Title: Eukaryotic peptide chain release factor subunit 1 (SUP45) in Saccharomyces cerevisiae [P12385]

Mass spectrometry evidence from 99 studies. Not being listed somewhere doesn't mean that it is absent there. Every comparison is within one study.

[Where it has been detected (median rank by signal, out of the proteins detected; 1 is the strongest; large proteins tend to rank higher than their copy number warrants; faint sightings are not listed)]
- cultured cells [no. 350 of 2900 (88 studies, middle half 300 to 510)]
- meiotic cells [no. 560 of 2600 (1 study)]
- colonies [no. 650 of 2500 (1 study)]

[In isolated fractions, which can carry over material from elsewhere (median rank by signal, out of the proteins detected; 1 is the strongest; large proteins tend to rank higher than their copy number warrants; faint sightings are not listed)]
- cultured cells, crude membranes [no. 91 of 3500 (1 study)]
- cultured cells, chromatin [no. 160 of 4300 (2 studies, 120 to 210)]
- cultured cells, 78,000 g pellet [no. 180 of 2800 (1 study)]
- cultured cells, insoluble fraction [no. 200 of 3000 (2 studies, 180 to 210)]
- cultured cells, 24,000 g pellet [no. 240 of 3400 (1 study)]
- cultured cells, ribosomes [no. 190 of 1900 (1 study)]
- cultured cells, 12,000 g pellet [no. 320 of 3600 (1 study)]
- cultured cells, polysome fraction F4 [no. 160 of 810 (1 study)]
- cultured cells, soluble fraction [no. 300 of 2700 (3 studies, 290 to 320)]
- cultured cells, polysome fraction F3 [no. 170 of 840 (1 study)]
- cultured cells, heavy polysome fraction F5 [no. 150 of 680 (1 study)]
- cultured cells, polysome fraction F2 (disomes) [no. 180 of 920 (1 study)]
- cultured cells, carbonate-washed membranes [no. 360 of 2900 (1 study)]
- cultured cells, cytosol [no. 350 of 2600 (1 study)]
- cultured cells, pellet fraction (high molecular weight complexes) [no. 200 of 830 (1 study)]
- cultured cells, 6,000 g pellet [no. 460 of 4000 (1 study)]
- cultured cells, 1,000 g pellet [no. 490 of 3900 (1 study)]
- cultured cells, monosome fraction F1 [no. 260 of 1000 (1 study)]
- cultured cells, 3,000 g pellet [no. 540 of 3900 (1 study)]
- cultured cells, mitochondria [no. 570 of 3500 (2 studies, 300 to 850)]
- cultured cells, nucleus [no. 600 of 3400 (2 studies, 270 to 920)]
- cultured cells, ER membranes, Rtn1 immunoisolation [no. 580 of 2300 (1 study)]
- cultured cells, ER membranes, Elo3 immunoisolation [no. 600 of 2100 (1 study)]

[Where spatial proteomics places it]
- cytosol [yeast cells]

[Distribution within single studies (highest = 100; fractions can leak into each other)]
- fractions of cultured cells: crude membranes 100, whole 66, carbonate-washed membranes 46, ER membranes, Rtn1 immunoisolation 22
- fractions of cultured cells: 100 kDa filter retentate 100, 30 kDa filter retentate 35, 50 kDa filter retentate 27
- fractions of cultured cells: 78,000 g pellet 100, 24,000 g pellet 57, 12,000 g pellet 43, cytosol 41, down to 3,000 g pellet 35

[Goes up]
- Saccharomyces cerevisiae chemostat cultures at dilution rate 0.2 per hour | nitrogen limitation (C/N 50) vs carbon limitation | 1.9× (n=2)
- Saccharomyces cerevisiae chemostat cultures at dilution rate 0.2 per hour | nitrogen limitation (C/N 115) vs carbon limitation | 2.4× (n=2)

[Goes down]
- wild-type Saccharomyces cerevisiae cells grown in SCD medium | tunicamycin (4 h) vs untreated | 1.5× (n=4)
- soluble fraction of Saccharomyces cerevisiae cultures | 46 °C for 10 min vs 25 °C | 15× (n=3)
- Saccharomyces cerevisiae cells | 42 °C for 60 min vs 25 °C, Hsf1-depleted Msn2/4-deleted cells | 4.8× (n=3)
- Saccharomyces cerevisiae cells | 37 °C for 60 min vs 25 °C, Hsf1-depleted Msn2/4-deleted cells | 1.5× (n=3)
- Saccharomyces cerevisiae cells | Hsf1 depletion with Msn2/Msn4 deletion vs wild type, at 42 °C for 60 min | 3.5× (n=3)

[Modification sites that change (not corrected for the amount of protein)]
- S350 phosphorylation (P12385): Saccharomyces cerevisiae BY4741 cells | starvation vs exponential growth | 4.8× higher (n=2)
- T84 phosphorylation (P12385): Saccharomyces cerevisiae cells grown in synthetic dextrose complete medium | rapamycin for 1 h vs untreated, in npr1 deletion cells | 2.6× lower (n=3)
- T84 phosphorylation (P12385): Saccharomyces cerevisiae wild-type cells grown in synthetic dextrose complete medium | nitrogen starvation vs exponential growth, wild type | 1.7× lower (n=6)